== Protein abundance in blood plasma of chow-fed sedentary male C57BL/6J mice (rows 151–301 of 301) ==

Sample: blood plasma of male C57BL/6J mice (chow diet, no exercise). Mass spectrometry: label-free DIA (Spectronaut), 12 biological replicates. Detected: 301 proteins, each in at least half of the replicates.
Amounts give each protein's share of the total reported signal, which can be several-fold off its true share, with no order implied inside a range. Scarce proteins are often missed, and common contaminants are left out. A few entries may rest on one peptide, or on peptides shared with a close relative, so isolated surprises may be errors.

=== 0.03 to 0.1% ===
Acta1/Actc1 (Actin, alpha skeletal muscle); Apoc2 (Apolipoprotein C-II); C1ra (Complement C1r-A subcomponent); Csf1r (Macrophage colony-stimulating factor 1 receptor); Gm4788 (Predicted gene 4788); Grid2ip (Delphilin); Hbb-b2 (Hemoglobin subunit beta-2); Ighv1-18 (Immunoglobulin heavy variable V1-18 (Fragment),Immunoglobulin heavy variable V1-18).
Ighv3-6 (Ig heavy chain V region 3-6); Igkv12-46 (Immunoglobulin kappa variable 12-46); Igkv13-85 (Immunoglobulin kappa chain variable 13-85); Igkv2-137 (Immunoglobulin kappa chain variable 2-137); Igkv4-63 (Immunoglobulin kappa variable 4-63 (Fragment),Immunoglobulin kappa variable 4-63); Igkv6-32 (Immunoglobulin kappa variable 6-32); Igkv8-24 (Immunoglobulin kappa chain variable 8-24); Igkv8-28 (Immunoglobulin kappa variable 8-28 (Fragment),Immunoglobulin kappa variable 8-28).
Igkv9-120 (Immunoglobulin kappa chain variable 9-120); Kxd1/Rps27a (KxDL motif-containing protein 1); Serpinf1 (Pigment epithelium-derived factor).

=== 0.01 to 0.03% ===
Ace (Angiotensin-converting enzyme); AI182371 (Expressed sequence AI182371); Amy1 (Alpha-amylase 1); Apcs (Serum amyloid P-component); C1qb (Complement C1q subcomponent subunit B); C1qc (Complement C1q subcomponent subunit C); C4bpa (C4b-binding protein); Ca2 (Carbonic anhydrase 2); Ces2e (Pyrethroid hydrolase Ces2e); Clec3b (Tetranectin); Cst3 (Cystatin-C); Ctsb (Cathepsin B); Dram1 (DNA damage-regulated autophagy modulator protein 1); Efemp1 (EGF-containing fibulin-like extracellular matrix protein 1); Ern1 (Serine/threonine-protein kinase/endoribonuclease IRE1); F13a1 (Coagulation factor XIII A chain); F13b (Coagulation factor XIII B chain); F5 (Coagulation factor V).
Fbln1 (Fibulin-1); Fcn1 (Ficolin-1); H2-Q4 (Histocompatibility 2, Q region locus 4); Hgfac (Hepatocyte growth factor activator serine protease); Igh-VJ558 (Ig heavy chain V region 108A); Ighv1-39 (Immunoglobulin heavy variable 1-39); Ighv1-5 (Immunoglobulin heavy variable V1-5,Immunoglobulin heavy variable V1-5); Ighv1-55 (Immunoglobulin heavy variable 1-55); Ighv1-58 (Immunoglobulin heavy variable 1-58); Ighv1-62-2 (Immunoglobulin heavy variable 1-62-2,Immunoglobulin heavy variable 1-62-2); Ighv1-76 (Immunoglobulin heavy variable 1-76 (Fragment),Immunoglobulin heavy variable 1-76); Ighv1-78 (Immunoglobulin heavy variable 1-78 (Fragment),Immunoglobulin heavy variable 1-78); Ighv1-82 (Immunoglobulin heavy variable 1-82 (Fragment),Immunoglobulin heavy variable 1-82); Ighv1-9 (Immunoglobulin heavy variable V1-9 (Fragment),Immunoglobulin heavy variable V1-9); Ighv10-1 (Immunoglobulin heavy variable 10-1); Ighv14-1 (Immunoglobulin heavy variable 14-1); Ighv14-2 (Immunoglobulin heavy variable 14-2); Ighv14-4 (Immunoglobulin heavy variable 14-4,Immunoglobulin heavy variable 14-4).
Ighv2-3 (Immunoglobulin heavy variable 2-3); Ighv2-5 (Immunoglobulin heavy variable 2-5 (Fragment),Immunoglobulin heavy variable 2-5); Ighv2-6-8 (Immunoglobulin heavy variable 2-6-8 (Fragment),Immunoglobulin heavy variable 2-6-8); Ighv5-16 (Immunoglobulin heavy variable 5-16,Immunoglobulin heavy variable 5-16); Ighv5-17 (Immunoglobulin heavy variable 5-17); Ighv5-9 (Immunoglobulin heavy variable 5-9); Ighv6-6 (Immunoglobulin heavy variable 6-6); Ighv7-1 (Immunoglobulin heavy variable 7-1); Ighv8-12 (Immunoglobulin heavy variable V8-12 (Fragment),Immunoglobulin heavy variable V8-12); Ighv9-3 (Immunoglobulin heavy variable V9-3); Igkv1-117 (Immunoglobulin kappa variable 1-117); Igkv1-88 (Immunoglobulin kappa chain variable 1-88); Igkv14-100 (Immunoglobulin kappa chain variable 14-100 (Fragment),Immunoglobulin kappa chain variable 14-100); Igkv14-126 (Immunoglobulin kappa variable 14-126); Igkv4-53 (Immunoglobulin kappa variable 4-53,Immunoglobulin kappa variable 4-53); Igkv4-80 (Immunoglobulin kappa variable 4-80); Igkv4-81 (Immunoglobulin kappa variable 4-81,Immunoglobulin kappa variable 4-81); Igkv5-37 (Immunoglobulin kappa variable 5-37).
Igkv5-43 (Immunoglobulin kappa chain variable 5-43); Igkv6-13 (Immunoglobulin kappa variable 6-13,Immunoglobulin kappa variable 6-13); Igkv6-15 (Immunoglobulin kappa variable 6-15); Igkv6-20 (Immunoglobulin kappa variable 6-20); Igkv8-19 (Immunoglobulin kappa variable 8-19,Immunoglobulin kappa variable 8-19); Igkv8-30 (Immunoglobulin kappa chain variable 8-30); Iglc2 (Ig lambda-2 chain C region); Iglc3 (Ig lambda-3 chain C region); Krtdap (Keratinocyte differentiation-associated protein); Masp1 (Mannan-binding lectin serine protease 1); Masp2 (Mannan-binding lectin serine protease 2); Mst1 (Hepatocyte growth factor-like protein); Mup7 (Major urinary protein 1,Major urinary protein 7 (Fragment),Major urinary protein 7); Pi16 (Peptidase inhibitor 16); Pkm (Pyruvate kinase PKM); Pltp (Phospholipid transfer protein); Prdx2 (Peroxiredoxin-2); Proc (Vitamin K-dependent protein C).
Proz (Vitamin K-dependent protein Z); Prpf40b (Pre-mRNA-processing factor 40 homolog B); Psma5 (Proteasome subunit alpha type-5); Rnf31 (E3 ubiquitin-protein ligase RNF31); Saa1 (Serum amyloid A-1 protein); Saa2 (Serum amyloid A-2 protein); Sod3 (Extracellular superoxide dismutase [Cu-Zn]); Spp2 (Secreted phosphoprotein 24); Tcn2 (Transcobalamin-2); Thbs1 (Thrombospondin-1); Thbs4 (Thrombospondin-4).

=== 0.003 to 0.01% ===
2210010C04Rik (RIKEN cDNA 2210010C04 gene); Actb/Actg1 (Actin, cytoplasmic 1); Aldoa (Fructose-bisphosphate aldolase A); Bche (Cholinesterase); Btd (Biotinidase); Cela2a (Chymotrypsin-like elastase family member 2A); F9 (Coagulation factor IX); Gapdh (Glyceraldehyde-3-phosphate dehydrogenase); Gp1ba (Platelet glycoprotein Ib alpha chain); Gp5 (Platelet glycoprotein V); Habp2 (Factor VII-activating protease); Hspa1a/Hspa1b/Hspa1l/… (Heat shock 70 kDa protein 1A); Ighv1-34 (Immunoglobulin heavy variable 1-34); Ighv1-42 (Immunoglobulin heavy variable V1-42 (Fragment),Immunoglobulin heavy variable V1-42); Ighv1-47 (Immunoglobulin heavy variable 1-47,Immunoglobulin heavy variable 1-47); Ighv1-52 (Immunoglobulin heavy variable 1-52,Immunoglobulin heavy variable 1-52); Ighv1-54 (Immunoglobulin heavy variable V1-54); Ighv1-80 (Immunoglobulin heavy variable 1-80); Ighv15-2 (Immunoglobulin heavy variable V15-2 (Fragment),Immunoglobulin heavy variable V15-2).
Ighv5-4 (Immunoglobulin heavy variable 5-4); Ighv7-3 (Immunoglobulin heavy variable 7-3); Ighv8-8 (Immunoglobulin heavy variable 8-8); Ighv9-1 (Immunoglobulin heavy variable 9-1 (Fragment),Immunoglobulin heavy variable 9-1); Ighv9-4 (Immunoglobulin heavy variable 9-4,Immunoglobulin heavy variable 9-4); Igkv12-89 (Immunoglobulin kappa chain variable 12-89,Immunoglobulin kappa chain variable 12-89); Igkv12-98 (Immunoglobulin kappa variable 12-98 (Fragment),Immunoglobulin kappa variable 12-98); Igkv3-1 (Immunoglobulin kappa variable 3-1); Lbp (Lipopolysaccharide-binding protein); Lcp1 (Plastin-2); Mb (Myoglobin); Pla2g7 (Platelet-activating factor acetylhydrolase); Retnlg (Resistin-like gamma); Serpina7 (Thyroxine-binding globulin); Vwf (von Willebrand factor).

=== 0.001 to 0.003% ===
Aldob (Fructose-bisphosphate aldolase B); Apof (Apolipoprotein F); Ca3 (Carbonic anhydrase 3); Cela1 (Chymotrypsin-like elastase family member 1); Ighv1-37 (Immunoglobulin heavy variable 1-37,Immunoglobulin heavy variable 1-37); Ighv1-61 (Ig heavy chain V region 3); Ighv1-63 (Immunoglobulin heavy variable V1-63); Ighv1-66 (Immunoglobulin heavy variable 1-66); Ighv1-77 (Immunoglobulin heavy variable 1-77,Immunoglobulin heavy variable 1-77); Ighv9-2 (Immunoglobulin heavy variable V9-2); Igkv1-99 (Immunoglobulin kappa variable 1-99 (Fragment),Immunoglobulin kappa variable 1-99); Igkv4-57-1 (Immunoglobulin kappa variable 4-57-1); Psma6 (Proteasome subunit alpha type-6).

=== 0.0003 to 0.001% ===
Igkv2-112 (Immunoglobulin kappa variable 2-112); Tfpi (Tissue factor pathway inhibitor).